PROP1-like PPR domain-containing protein (LOC100805354) in Glycine max

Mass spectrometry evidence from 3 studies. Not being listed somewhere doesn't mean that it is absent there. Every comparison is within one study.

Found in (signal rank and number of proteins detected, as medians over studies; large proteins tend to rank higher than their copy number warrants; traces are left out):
root; #1400 of 5500 (1 study)
radicle; #1900 of 3100 (1 study)
leaf; #4200 of 7200 (1 study)